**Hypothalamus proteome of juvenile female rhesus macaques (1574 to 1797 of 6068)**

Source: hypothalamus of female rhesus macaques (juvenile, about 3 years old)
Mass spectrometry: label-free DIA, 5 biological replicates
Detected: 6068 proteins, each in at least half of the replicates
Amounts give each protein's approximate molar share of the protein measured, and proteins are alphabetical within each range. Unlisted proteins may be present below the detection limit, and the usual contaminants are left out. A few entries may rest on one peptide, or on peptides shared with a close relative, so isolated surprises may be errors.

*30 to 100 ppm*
A0A1D5Q0B2
A0A1D5Q0S1
A0A1D5Q1T0
A0A1D5Q1W7
A0A1D5Q5A3
A0A1D5Q5J0
A0A1D5Q7J2
A0A1D5Q7L0
A0A1D5Q9I3
A0A1D5QDY6
A0A1D5QET0
A0A1D5QG28
A0A1D5QG31
A0A1D5QKM8
A0A1D5QMU7
A0A1D5QNX0, Small ribosomal subunit protein eS17
A0A1D5QQM1
A0A1D5QQR3
A0A1D5QR02
A0A1D5QS28
A0A1D5QSD3
A0A1D5QZ96
A0A1D5R1D9
A0A1D5R483
A0A1D5R708
A0A1D5R995
A0A1D5RAV0
A0A1D5RB13
A0A1D5REM8
ABLIM2, Actin-binding LIM protein 2
ACOT9, Acyl-CoA thioesterase 9
ACTR1B, Actin related protein 1B
ADISSP, Adipose-secreted signaling protein
ADSS2, Adenylosuccinate synthetase isozyme 2
AHNAK2, Protein AHNAK2
AKAP7, A-kinase anchoring protein 7
ANKMY2, Ankyrin repeat and MYND domain-containing protein 2
ANP32A, Acidic leucine-rich nuclear phosphoprotein 32 family member
AP1M1, AP-1 complex subunit mu-1
APEH, Acylamino-acid-releasing enzyme
ARHGEF7, Rho guanine nucleotide exchange factor 7
ARL6IP1, 40S ribosomal protein S15a
ATAD1, Outer mitochondrial transmembrane helix translocase
ATP9A, Phospholipid-transporting ATPase
BBOX1, Gamma-butyrobetaine dioxygenase
BBS7, Bardet-Biedl syndrome 7 protein homolog
C14H11orf68, Basophilic leukemia-expressed protein Bles03
CAB39L, Calcium binding protein 39 like
CDH2, Cadherin-2
CDIP1, Cell death-inducing p53-target protein 1
CES1, Carboxylic ester hydrolase
CHMP2A, Charged multivesicular body protein 2A
CNN2, Calponin
COPA, Coatomer subunit alpha
COPS8, COP9 signalosome complex subunit 8
COX1, Cytochrome c oxidase subunit 1
CPNE3, Copine-3
CRYZ, Quinone oxidoreductase
CYGB, Cytoglobin
DCTN4, Dynactin subunit 4
DICER1, Endoribonuclease Dicer
DIRAS2, DIRAS family GTPase 2
DMAC2L, ATP synthase subunit s, mitochondrial
DNAJB4, DnaJ heat shock protein family (Hsp40) member B4
EARS2, Nondiscriminating glutamyl-tRNA synthetase EARS2, mitochondrial
EDF1, Endothelial differentiation-related factor 1
EFHD2, EF-hand domain family member D2
EGK_00315, MICOS complex subunit MIC10
EGK_01256, 26S proteasome non-ATPase regulatory subunit 4
EGK_02871, Small ribosomal subunit protein eS10
EGK_03982, Ras association domain-containing protein 9
EGK_07119, Isobutyryl-CoA dehydrogenase, mitochondrial
EGK_07364, Stomatin
EGK_07498, Endoplasmic reticulum resident protein 44
EGK_12054, Coatomer subunit beta'
EGK_12965, AP-1 complex subunit gamma
EGK_13448, WD repeat domain phosphoinositide-interacting protein 2
EGK_14307, Protein disulfide-isomerase
EGK_14986, Methylmalonyl-CoA mutase, mitochondrial
EGK_16177, Fibrinogen gamma chain
EGK_16822, HIT domain-containing protein
EGK_18628, Ig-like domain-containing protein
EGK_19765, small monomeric GTPase
EGK_21465, Large ribosomal subunit protein eL33
EIF2B2, Translation initiation factor eIF2B subunit beta
EIF2S3, protein-synthesizing GTPase
EIF6, Eukaryotic translation initiation factor 6
ERBB4, Receptor protein-tyrosine kinase
ERI3, ERI1 exoribonuclease 3
ERLIN2, Erlin
ERO1B, Endoplasmic reticulum oxidoreductase 1 beta
F6Q7C0
F6RXP9
F6S4I0
F6SVG0
F6TSQ5
F6VWI4
F6XFK1
F6YW79
F7B2E3
F7CM14
F7FXC0
F7G7E5
F7GXQ7
F7H8Q6
F7HC54
FAHD1, Oxaloacetate tautomerase FAHD1, mitochondrial
FARP1, FERM, ARHGEF and pleckstrin domain-containing protein 1
FGF1, Multifunctional fusion protein
FMNL2, Formin like 2
GDAP1L1, Ganglioside induced differentiation associated protein 1 like 1
GNB4, G protein subunit beta 4
GRPEL1, GrpE protein homolog
GUK1, Guanylate kinase
GYG1, glycogenin glucosyltransferase
H9FWY4
HDAC11, Histone deacetylase 11
HINT2, Histidine triad nucleotide binding protein 2
HNMT, Histamine N-methyltransferase
HSPA1A, Heat shock 70 kDa protein 1A/1B
HTRA2, Serine protease HTRA2, mitochondrial
IARS, Isoleucine--tRNA ligase, cytoplasmic
ILDR1, Immunoglobulin like domain containing receptor 1
IQSEC1, IQ motif and Sec7 domain ArfGEF 1
ISCU, Iron-sulfur cluster assembly enzyme ISCU
ITSN1, Intersectin-1
JAM2, Junctional adhesion molecule B
KARS, Lysine--tRNA ligase
KCNA1, Potassium voltage-gated channel subfamily A member 1
KHDRBS1, KH domain-containing, RNA-binding, signal transduction-associated protein 1
KIAA1598, Shootin-1
KIF5B, Kinesin-like protein
KLC4, Kinesin light chain
LOC704083, Large ribosomal subunit protein uL22
LOC717946, U8 snoRNA-decapping enzyme
LYNX1, Ly-6/neurotoxin-like protein 1
MAP2K4, Dual specificity mitogen-activated protein kinase kinase 4
MARS1, Methionine--tRNA ligase, cytoplasmic
MCAM, Cell surface glycoprotein MUC18
MCTS1, Malignant T-cell-amplified sequence
MFN1, Mitofusin 1
MIEN1, Migration and invasion enhancer 1
MPC1, Mitochondrial pyruvate carrier
MRRF, Ribosome-recycling factor, mitochondrial
MYH13, Myosin heavy chain 13
NOVA2, NOVA alternative splicing regulator 2
NPM1, Nucleophosmin
NPTX1, Neuronal pentraxin-1
NRAS, small monomeric GTPase
NRXN1, Neurexin-1
OGT, UDP-N-acetylglucosamine--peptide N-acetylglucosaminyltransferase 110 kDa subunit
OVGP1, Methylosome protein WDR77
OXSR1, Serine/threonine-protein kinase OSR1
PAIP1, Polyadenylate-binding protein-interacting protein 1
PAK2, non-specific serine/threonine protein kinase
PDE1A, Phosphodiesterase
PIP5K1C, Phosphatidylinositol-4-phosphate 5-kinase type 1 gamma
PKP4, Plakophilin-4 isoform a
PLXNA1, Plexin-A1
PPIL1, Peptidyl-prolyl cis-trans isomerase
PPM1E, Protein phosphatase 1E
PPP1CC, Serine/threonine-protein phosphatase
PPP2R5E, Serine/threonine-protein phosphatase 2A 56 kDa regulatory subunit
PRPF19, Pre-mRNA-processing factor 19
PRRT1, Proline rich transmembrane protein 1
PSMC6, 26S proteasome regulatory subunit 10B
PSMD1, 26S proteasome non-ATPase regulatory subunit 1
PSMD14, 26S proteasome non-ATPase regulatory subunit 14
PTGFRN, Prostaglandin F2 receptor negative regulator
PTPRA, Receptor-type tyrosine-protein phosphatase alpha
RAB8B, small monomeric GTPase
RAP1GAP2, RAP1 GTPase activating protein 2
RBBP9, Serine hydrolase RBBP9
RDH12, NADP-retinol dehydrogenase
ROCK2, Rho-associated protein kinase
RPL3, 60S ribosomal protein L3
RPL30, Large ribosomal subunit protein eL30
RPL32, Ribosomal protein L32
SACM1L, Phosphatidylinositol-3-phosphatase SAC1
SCO1, Protein SCO1 homolog, mitochondrial
SCP2, Sterol carrier protein 2
SEC22B, Vesicle-trafficking protein SEC22b
SEC31A, Protein transport protein Sec31A
SERINC1, Serine incorporator 1
SERPINB9, Serpin B9
SLC14A1, Urea transporter
SLC24A2, Solute carrier family 24 member 2
SLC25A46, Mitochondrial outer membrane protein SLC25A46
SLC9A6, Sodium/hydrogen exchanger
SLK, non-specific serine/threonine protein kinase
SNRPD3, Small nuclear ribonucleoprotein Sm D3
SNX27, Sorting nexin-27
SPARC, SPARC
SRP9, Signal recognition particle 9 kDa protein
TARDBP, TAR DNA-binding protein 43
TIPRL, TIP41-like protein
TMEM163, Transmembrane protein 163
TMEM205, Transmembrane protein 205
TMEM33, Transmembrane protein 33
TP73, Tumor protein p73
TPD52L1, TPD52 like 1
TPD52L2, TPD52 like 2
TSFM, Elongation factor Ts, mitochondrial
UBE2O, (E3-independent) E2 ubiquitin-conjugating enzyme
UFD1, Ubiquitin recognition factor in ER associated degradation 1
USP9X, ubiquitinyl hydrolase 1
WDR48, WD repeat-containing protein 48
WFS1, Wolframin
XPO7, Exportin-7

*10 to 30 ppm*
A0A1D5Q7S0
A0A1D5QY25
ALDH1L2, 10-formyltetrahydrofolate dehydrogenase
CELSR2, Cadherin EGF LAG seven-pass G-type receptor 2
CROCC, Ciliary rootlet coiled-coil, rootletin
F7ADC4
F7GUM4
GULP1, PTB domain-containing engulfment adapter protein 1
HSPA2, Heat shock-related 70 kDa protein 2
LYPLA2, palmitoyl-protein hydrolase
MACF1, Microtubule-actin cross-linking factor 1 isoform a
OGA, Protein O-GlcNAcase
RPL7A, 60S ribosomal protein L7a
SUCLG2, Succinate--CoA ligase [GDP-forming] subunit beta, mitochondrial
TSC22D1, TSC22 domain family protein 1